Arabidopsis thaliana TON1B (Protein TONNEAU 1b)

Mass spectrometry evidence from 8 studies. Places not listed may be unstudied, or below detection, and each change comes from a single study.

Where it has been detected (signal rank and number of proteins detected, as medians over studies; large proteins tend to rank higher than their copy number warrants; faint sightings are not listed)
- whole plant  rank 3100 of 8400 (2 studies, 2300 to 4000)
- seedling  rank 2700 of 5800 (3 studies, 2700 to 4100)
- leaf epidermis (Arabidopsis thaliana with Fusarium graminearum)  rank 2300 of 3600 (1 study)
- leaf epidermis  rank 2400 of 3700 (1 study)
- cell suspension culture  rank 2700 of 4800 (1 study)

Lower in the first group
- whole seedlings of Arabidopsis thaliana Col-0 grown 3 days in the dark | 24 h white light vs 0 h (etiolated) | 1.6-fold (n=3)
- Arabidopsis thaliana Col-0 plants | nitrogen starvation vs control with nitrogen | 2.2-fold (n=4)
- Arabidopsis thaliana plants | nitrogen starvation vs control with nitrogen, in atg5 knockout | 2.1-fold (n=4)
- Arabidopsis thaliana plants | nitrogen starvation vs control with nitrogen, in atg7 knockout | 2.2-fold (n=4)